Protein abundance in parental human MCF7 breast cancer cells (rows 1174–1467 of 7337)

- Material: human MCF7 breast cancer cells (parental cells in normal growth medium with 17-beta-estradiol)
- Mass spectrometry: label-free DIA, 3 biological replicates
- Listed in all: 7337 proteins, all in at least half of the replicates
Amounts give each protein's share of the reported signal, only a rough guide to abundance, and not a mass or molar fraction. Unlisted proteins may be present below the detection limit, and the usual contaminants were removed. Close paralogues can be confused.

1174. DDX18, ATP-dependent RNA helicase DDX18  0.013%
1175. CMBL, Carboxymethylenebutenolidase homolog  0.013%
1176. FAF1, FAS-associated factor 1  0.013%
1177. IMPDH1, Inosine-5'-monophosphate dehydrogenase 1  0.013%
1178. GCA, Grancalcin  0.013%
1179. THRAP3, Thyroid hormone receptor-associated protein 3  0.013%
1180. GHITM, Growth hormone-inducible transmembrane protein  0.013%
1181. CDH1, Cadherin-1  0.013%
1182. APMAP, Adipocyte plasma membrane-associated protein  0.013%
1183. NSF, Vesicle-fusing ATPase  0.013%
1184. SNX12, Sorting nexin-12  0.013%
1185. CHMP4B, Charged multivesicular body protein 4b  0.013%
1186. MRPL19, Large ribosomal subunit protein bL19m  0.013%
1187. ERP44, Endoplasmic reticulum resident protein 44  0.013%
1188. TIMM44, Mitochondrial import inner membrane translocase subunit TIM44  0.013%
1189. UGGT1, UDP-glucose:glycoprotein glucosyltransferase 1  0.013%
1190. OGFR, Opioid growth factor receptor  0.013%
1191. STAG2, Cohesin subunit SA-2  0.013%
1192. MANF, Mesencephalic astrocyte-derived neurotrophic factor  0.013%
1193. SRSF10, Serine/arginine-rich splicing factor 10  0.013%
1194. TMA7B/TMA7, Translation machinery-associated protein 7B  0.013%
1195. PPAT, Amidophosphoribosyltransferase  0.013%
1196. PDE12, 2',5'-phosphodiesterase 12  0.013%
1197. BCCIP, BRCA2 and CDKN1A-interacting protein  0.013%
1198. FUBP3, Far upstream element-binding protein 3  0.013%
1199. HSPA14, Heat shock 70 kDa protein 14  0.013%
1200. NUDT5, ADP-sugar pyrophosphatase  0.013%
1201. MBNL1, Muscleblind-like protein 1  0.013%
1202. IVD, Isovaleryl-CoA dehydrogenase, mitochondrial  0.013%
1203. VPS29, Vacuolar protein sorting-associated protein 29  0.013%
1204. SRI, Sorcin  0.013%
1205. USP10, Ubiquitin carboxyl-terminal hydrolase 10  0.013%
1206. PRKAR2A, cAMP-dependent protein kinase type II-alpha regulatory subunit  0.013%
1207. SRCAP, Helicase SRCAP  0.013%
1208. LIG1, DNA ligase 1  0.013%
1209. SAMM50, Sorting and assembly machinery component 50 homolog  0.013%
1210. MRPS22, Small ribosomal subunit protein mS22  0.013%
1211. HACD3, Very-long-chain (3R)-3-hydroxyacyl-CoA dehydratase 3  0.013%
1212. GSR, Glutathione reductase, mitochondrial  0.013%
1213. ATP5MJ, ATP synthase F(0) complex subunit j, mitochondrial  0.013%
1214. ATP5MF, ATP synthase F(0) complex subunit f, mitochondrial  0.013%
1215. DHCR24, Delta(24)-sterol reductase  0.013%
1216. NMD3, 60S ribosomal export protein NMD3  0.013%
1217. CPSF7, Cleavage and polyadenylation specificity factor subunit 7  0.013%
1218. PCNP, PEST proteolytic signal-containing nuclear protein  0.013%
1219. MRPS28, Small ribosomal subunit protein bS1m  0.013%
1220. CARHSP1, Calcium-regulated heat-stable protein 1  0.013%
1221. ADI1, Acireductone dioxygenase  0.013%
1222. ARF4, ADP-ribosylation factor 4  0.013%
1223. RTF2, Replication termination factor 2  0.013%
1224. MOGS, Mannosyl-oligosaccharide glucosidase  0.013%
1225. NOLC1, Nucleolar and coiled-body phosphoprotein 1  0.013%
1226. USP7, Ubiquitin carboxyl-terminal hydrolase 7  0.013%
1227. KPNA3, Importin subunit alpha-4  0.013%
1228. PKP3, Plakophilin-3  0.013%
1229. IK, Protein Red  0.013%
1230. AP3B1, AP-3 complex subunit beta-1  0.013%
1231. CLPX, ATP-dependent clpX-like chaperone, mitochondrial  0.013%
1232. MYO1C, Unconventional myosin-Ic  0.013%
1233. TPR, Nucleoprotein TPR  0.013%
1234. TMED4, Transmembrane emp24 domain-containing protein 4  0.013%
1235. ABCF2, ATP-binding cassette sub-family F member 2  0.013%
1236. PPP6C, Serine/threonine-protein phosphatase 6 catalytic subunit  0.013%
1237. TOR1AIP2, Torsin-1A-interacting protein 2  0.013%
1238. DYNC1I2, Cytoplasmic dynein 1 intermediate chain 2  0.013%
1239. PFDN4, Prefoldin subunit 4  0.012%
1240. MACROD1, ADP-ribose glycohydrolase MACROD1  0.012%
1241. TBRG4, FAST kinase domain-containing protein 4  0.012%
1242. CASP7, Caspase-7  0.012%
1243. ACTL6A, Actin-like protein 6A  0.012%
1244. DBI, Acyl-CoA-binding protein  0.012%
1245. EHD1, EH domain-containing protein 1  0.012%
1246. AKR1A1, Aldo-keto reductase family 1 member A1  0.012%
1247. ACADM, Medium-chain specific acyl-CoA dehydrogenase, mitochondrial  0.012%
1248. LRRC47, Leucine-rich repeat-containing protein 47  0.012%
1249. COPS8, COP9 signalosome complex subunit 8  0.012%
1250. AKR7A2, Aflatoxin B1 aldehyde reductase member 2  0.012%
1251. ACOT13, Acyl-coenzyme A thioesterase 13  0.012%
1252. TUBB6, Tubulin beta-6 chain  0.012%
1253. CTSA, Lysosomal protective protein  0.012%
1254. IPO9, Importin-9  0.012%
1255. TAF15, TATA-binding protein-associated factor 2N  0.012%
1256. BRD3, Bromodomain-containing protein 3  0.012%
1257. CARS1, Cysteine--tRNA ligase, cytoplasmic  0.012%
1258. DDX23, Probable ATP-dependent RNA helicase DDX23  0.012%
1259. AP1M2, AP-1 complex subunit mu-2  0.012%
1260. TPM2, Tropomyosin beta chain  0.012%
1261. L1RE1, LINE-1 retrotransposable element ORF1 protein  0.012%
1262. HEXA, Beta-hexosaminidase subunit alpha  0.012%
1263. CTPS2, CTP synthase 2  0.012%
1264. TAX1BP3, Tax1-binding protein 3  0.012%
1265. SEPTIN11, Septin-11  0.012%
1266. SH3BGRL, Adapter SH3BGRL  0.012%
1267. SPTBN1, Spectrin beta chain, non-erythrocytic 1  0.012%
1268. NDUFA10, NADH dehydrogenase [ubiquinone] 1 alpha subcomplex subunit 10, mitochondrial  0.012%
1269. RAB25, Ras-related protein Rab-25  0.012%
1270. TTC39A, Tetratricopeptide repeat protein 39A  0.012%
1271. SKIC8, Superkiller complex protein 8  0.012%
1272. IDH3G, Isocitrate dehydrogenase [NAD] subunit gamma, mitochondrial  0.012%
1273. FKBP2, Peptidyl-prolyl cis-trans isomerase FKBP2  0.012%
1274. DNAJC9, DnaJ homolog subfamily C member 9  0.012%
1275. ALCAM, CD166 antigen  0.012%
1276. PNPO, Pyridoxine-5'-phosphate oxidase  0.012%
1277. ARPC5L, Actin-related protein 2/3 complex subunit 5-like protein  0.012%
1278. CTSB, Cathepsin B  0.012%
1279. DTD1, D-aminoacyl-tRNA deacylase 1  0.012%
1280. ZNF638, Zinc finger protein 638  0.012%
1281. CDC123, Translation initiation factor eIF2 assembly protein  0.012%
1282. CLPTM1, Putative lipid scramblase CLPTM1  0.012%
1283. GMFB, Glia maturation factor beta  0.012%
1284. ADIRF, Adipogenesis regulatory factor  0.012%
1285. TTC1, Tetratricopeptide repeat protein 1  0.012%
1286. RPRD2, Regulation of nuclear pre-mRNA domain-containing protein 2  0.012%
1287. DNMT1, DNA (cytosine-5)-methyltransferase 1  0.012%
1288. SLC5A6, Sodium-dependent multivitamin transporter  0.012%
1289. CYRIB, CYFIP-related Rac1 interactor B  0.012%
1290. GRPEL1, GrpE protein homolog 1, mitochondrial  0.012%
1291. SCAMP3, Secretory carrier-associated membrane protein 3  0.012%
1292. LDHD, Probable D-lactate dehydrogenase, mitochondrial  0.012%
1293. HSP90AB4P, Putative heat shock protein HSP 90-beta 4  0.012%
1294. CLEC16A, Protein CLEC16A  0.012%
1295. BRAT1, Integrator complex assembly factor BRAT1  0.012%
1296. BLMH, Bleomycin hydrolase  0.012%
1297. AP2S1, AP-2 complex subunit sigma  0.012%
1298. RCN2, Reticulocalbin-2  0.012%
1299. SHTN1, Shootin-1  0.012%
1300. NR2C2AP, Nuclear receptor 2C2-associated protein  0.012%
1301. ACAD9, Complex I assembly factor ACAD9, mitochondrial  0.012%
1302. TMED7, Transmembrane emp24 domain-containing protein 7  0.012%
1303. EMC1, ER membrane protein complex subunit 1  0.012%
1304. HDGFL2, Hepatoma-derived growth factor-related protein 2  0.012%
1305. WDR43, WD repeat-containing protein 43  0.012%
1306. PLS3, Plastin-3  0.012%
1307. ARFGAP2, ADP-ribosylation factor GTPase-activating protein 2  0.012%
1308. FAM162A, Protein FAM162A  0.012%
1309. COPS6, COP9 signalosome complex subunit 6  0.012%
1310. WDR3, WD repeat-containing protein 3  0.011%
1311. G3BP2, Ras GTPase-activating protein-binding protein 2  0.011%
1312. MYOF, Myoferlin  0.011%
1313. SPINT2, Kunitz-type protease inhibitor 2  0.011%
1314. NUP210, Nuclear pore membrane glycoprotein 210  0.011%
1315. ZFR, Zinc finger RNA-binding protein  0.011%
1316. CYB5R3, NADH-cytochrome b5 reductase 3  0.011%
1317. RBBP5, Retinoblastoma-binding protein 5  0.011%
1318. PCYOX1, Prenylcysteine oxidase 1  0.011%
1319. TMED2, Transmembrane emp24 domain-containing protein 2  0.011%
1320. VRK1, Serine/threonine-protein kinase VRK1  0.011%
1321. PRPF3, U4/U6 small nuclear ribonucleoprotein Prp3  0.011%
1322. GNB2, Guanine nucleotide-binding protein G(I)/G(S)/G(T) subunit beta-2  0.011%
1323. ARL8B, ADP-ribosylation factor-like protein 8B  0.011%
1324. SNW1, SNW domain-containing protein 1  0.011%
1325. PIN4, Peptidyl-prolyl cis-trans isomerase NIMA-interacting 4  0.011%
1326. RBM4, RNA-binding protein 4  0.011%
1327. NDUFB4, NADH dehydrogenase [ubiquinone] 1 beta subcomplex subunit 4  0.011%
1328. M6PR, Cation-dependent mannose-6-phosphate receptor  0.011%
1329. COG5, Conserved oligomeric Golgi complex subunit 5  0.011%
1330. STT3A, Dolichyl-diphosphooligosaccharide--protein glycosyltransferase subunit STT3A  0.011%
1331. PDAP1, 28 kDa heat- and acid-stable phosphoprotein  0.011%
1332. PYCR3, Pyrroline-5-carboxylate reductase 3  0.011%
1333. POLR1C, DNA-directed RNA polymerases I and III subunit RPAC1  0.011%
1334. NRAS, GTPase NRas  0.011%
1335. COPS4, COP9 signalosome complex subunit 4  0.011%
1336. MDN1, Midasin  0.011%
1337. NAGK, N-acetyl-D-glucosamine kinase  0.011%
1338. MRPS23, Small ribosomal subunit protein mS23  0.011%
1339. PTRHD1, Putative peptidyl-tRNA hydrolase PTRHD1  0.011%
1340. TOR1AIP1, Torsin-1A-interacting protein 1  0.011%
1341. PREB, Guanine nucleotide-exchange factor SEC12  0.011%
1342. SAP30BP, SAP30-binding protein  0.011%
1343. PFKM, ATP-dependent 6-phosphofructokinase, muscle type  0.011%
1344. DNPH1, 5-hydroxymethyl-dUMP N-hydrolase  0.011%
1345. MAGED2, Melanoma-associated antigen D2  0.011%
1346. AHCTF1, Protein ELYS  0.011%
1347. DNAJB11, DnaJ homolog subfamily B member 11  0.011%
1348. PPIC, Peptidyl-prolyl cis-trans isomerase C  0.011%
1349. PLEKHG3, Pleckstrin homology domain-containing family G member 3  0.011%
1350. RIDA, 2-iminobutanoate/2-iminopropanoate deaminase  0.011%
1351. CIAO1, Probable cytosolic iron-sulfur protein assembly protein CIAO1  0.011%
1352. MRPL41, Large ribosomal subunit protein mL41  0.011%
1353. CSTF1, Cleavage stimulation factor subunit 1  0.011%
1354. ME1, NADP-dependent malic enzyme  0.011%
1355. MPHOSPH8, M-phase phosphoprotein 8  0.011%
1356. ENOPH1, Enolase-phosphatase E1  0.011%
1357. RRP1B, Ribosomal RNA processing protein 1 homolog B  0.011%
1358. CIAPIN1, Anamorsin  0.011%
1359. MYH10, Myosin-10  0.011%
1360. UQCRH, Cytochrome b-c1 complex subunit 6, mitochondrial  0.011%
1361. FLII, Protein flightless-1 homolog  0.011%
1362. ATP6V1G1, V-type proton ATPase subunit G 1  0.011%
1363. TTLL12, Tubulin--tyrosine ligase-like protein 12  0.011%
1364. RHOT2, Mitochondrial Rho GTPase 2  0.011%
1365. DNAJC2, DnaJ homolog subfamily C member 2  0.011%
1366. ENY2, Transcription and mRNA export factor ENY2  0.011%
1367. EIF2B1, Translation initiation factor eIF2B subunit alpha  0.011%
1368. WBP11, WW domain-binding protein 11  0.011%
1369. EIF2B5, Translation initiation factor eIF2B subunit epsilon  0.011%
1370. UCHL5, Ubiquitin carboxyl-terminal hydrolase isozyme L5  0.011%
1371. MRPL46, Large ribosomal subunit protein mL46  0.011%
1372. F11R, Junctional adhesion molecule A  0.011%
1373. RO60, RNA-binding protein RO60  0.011%
1374. SCARB1, Scavenger receptor class B member 1  0.011%
1375. HINT2, Adenosine 5'-monophosphoramidase HINT2  0.011%
1376. ABHD11, sn-1-specific diacylglycerol lipase ABHD11  0.011%
1377. DERL1, Derlin-1  0.011%
1378. RPA2, Replication protein A 32 kDa subunit  0.011%
1379. PLIN3, Perilipin-3  0.011%
1380. TXNDC12, Thioredoxin domain-containing protein 12  0.011%
1381. AK3, GTP:AMP phosphotransferase AK3, mitochondrial  0.011%
1382. TBCD, Tubulin-specific chaperone D  0.011%
1383. MRPS17, Small ribosomal subunit protein uS17m  0.011%
1384. ATOX1, Copper transport protein ATOX1  0.011%
1385. NRDC, Nardilysin  0.011%
1386. SLTM, SAFB-like transcription modulator  0.011%
1387. HIBCH, 3-hydroxyisobutyryl-CoA hydrolase, mitochondrial  0.011%
1388. SRPRB, Signal recognition particle receptor subunit beta  0.011%
1389. ECPAS, Proteasome adapter and scaffold protein ECM29  0.011%
1390. ANXA11, Annexin A11  0.011%
1391. AIP, AH receptor-interacting protein  0.011%
1392. DCAF7, DDB1- and CUL4-associated factor 7  0.011%
1393. YTHDF2, YTH domain-containing family protein 2  0.011%
1394. KIFBP, KIF-binding protein  0.011%
1395. SON, Protein SON  0.011%
1396. HNRNPH2, Heterogeneous nuclear ribonucleoprotein H2  0.011%
1397. CLINT1, Clathrin interactor 1  0.011%
1398. MRPL22, Large ribosomal subunit protein uL22m  0.011%
1399. COPS2, COP9 signalosome complex subunit 2  0.011%
1400. IBTK, Inhibitor of Bruton tyrosine kinase  0.011%
1401. BUD31, Protein BUD31 homolog  0.011%
1402. ZNF207, BUB3-interacting and GLEBS motif-containing protein ZNF207  0.011%
1403. PDCL3, Phosducin-like protein 3  0.01%
1404. PEF1, Peflin  0.01%
1405. BDH1, D-beta-hydroxybutyrate dehydrogenase, mitochondrial  0.01%
1406. SART3, Spliceosome associated factor 3, U4/U6 recycling protein  0.01%
1407. AP3D1, AP-3 complex subunit delta-1  0.01%
1408. HSD17B12, Very-long-chain 3-oxoacyl-CoA reductase  0.01%
1409. SEC11A, Signal peptidase complex catalytic subunit SEC11A  0.01%
1410. LAMTOR1, Ragulator complex protein LAMTOR1  0.01%
1411. BID, BH3-interacting domain death agonist  0.01%
1412. PUS1, Pseudouridylate synthase 1 homolog  0.01%
1413. ACTR1A, Alpha-centractin  0.01%
1414. ZNF706, Zinc finger protein 706  0.01%
1415. OXSR1, Serine/threonine-protein kinase OSR1  0.01%
1416. LUC7L3, Luc7-like protein 3  0.01%
1417. EPS8L2, Epidermal growth factor receptor kinase substrate 8-like protein 2  0.01%
1418. PLOD2, Procollagen-lysine,2-oxoglutarate 5-dioxygenase 2  0.01%
1419. HCFC1, Host cell factor 1  0.01%
1420. SCAMP1, Secretory carrier-associated membrane protein 1  0.01%
1421. MESD, LRP chaperone MESD  0.01%
1422. CD81, CD81 antigen  0.01%
1423. ATXN10, Ataxin-10  0.01%
1424. MMAB, Corrinoid adenosyltransferase MMAB  0.01%
1425. MPDU1, Mannose-P-dolichol utilization defect 1 protein  0.01%
1426. HID1, Protein HID1  0.01%
1427. IMP3, U3 small nucleolar ribonucleoprotein protein IMP3  0.01%
1428. RABGGTA, Geranylgeranyl transferase type-2 subunit alpha  0.01%
1429. NUDT16L1, Tudor-interacting repair regulator protein  0.01%
1430. LETM1, Mitochondrial proton/calcium exchanger protein  0.01%
1431. PDCD2L, Programmed cell death protein 2-like  0.01%
1432. DPY30, Protein dpy-30 homolog  0.01%
1433. PSMG2, Proteasome assembly chaperone 2  0.01%
1434. SETD3, Actin-histidine N-methyltransferase  0.01%
1435. MRPL23, Large ribosomal subunit protein uL23m  0.01%
1436. FKBP5, Peptidyl-prolyl cis-trans isomerase FKBP5  0.01%
1437. NDUFAF2, NADH dehydrogenase [ubiquinone] 1 alpha subcomplex assembly factor 2  0.01%
1438. NIP7, 60S ribosome subunit biogenesis protein NIP7 homolog  0.01%
1439. CCAR1, Cell division cycle and apoptosis regulator protein 1  0.01%
1440. FAM98B, Protein FAM98B  0.01%
1441. ATAD3A, ATPase family AAA domain-containing protein 3A  0.01%
1442. UBE2O, (E3-independent) E2 ubiquitin-conjugating enzyme  0.01%
1443. MSH2, DNA mismatch repair protein Msh2  0.01%
1444. SH3BGRL3, SH3 domain-binding glutamic acid-rich-like protein 3  0.01%
1445. COX7C, Cytochrome c oxidase subunit 7C, mitochondrial  0.01%
1446. GPX4, Phospholipid hydroperoxide glutathione peroxidase GPX4  0.01%
1447. NDUFA5, NADH dehydrogenase [ubiquinone] 1 alpha subcomplex subunit 5  0.01%
1448. BPNT2, Golgi-resident adenosine 3',5'-bisphosphate 3'-phosphatase  0.01%
1449. TOMM22, Mitochondrial import receptor subunit TOM22 homolog  0.01%
1450. PAIP1, Polyadenylate-binding protein-interacting protein 1  0.01%
1451. NMT1, Glycylpeptide N-tetradecanoyltransferase 1  0.01%
1452. VPS45, Vacuolar protein sorting-associated protein 45  0.01%
1453. NPLOC4, Nuclear protein localization protein 4 homolog  0.01%
1454. ACTA1, Actin, alpha skeletal muscle  0.01%
1455. UBE2T, Ubiquitin-conjugating enzyme E2 T  0.01%
1456. NFU1, NFU1 iron-sulfur cluster scaffold homolog, mitochondrial  0.01%
1457. ALG5, Dolichyl-phosphate beta-glucosyltransferase  0.01%
1458. POLDIP3, Polymerase delta-interacting protein 3  0.01%
1459. PDXDC1, Pyridoxal-dependent decarboxylase domain-containing protein 1  0.01%
1460. MYEF2, Myelin expression factor 2  0.01%
1461. KDM1A, Lysine-specific histone demethylase 1A  0.01%
1462. DYNLL1, Dynein light chain 1, cytoplasmic  0.01%
1463. UBA6, Ubiquitin-like modifier-activating enzyme 6  0.01%
1464. DDX47, Probable ATP-dependent RNA helicase DDX47  0.01%
1465. IARS2, Isoleucine--tRNA ligase, mitochondrial  0.01%
1466. PPP1CC, Serine/threonine-protein phosphatase PP1-gamma catalytic subunit  0.01%
1467. PRPF31, U4/U6 small nuclear ribonucleoprotein Prp31  0.01%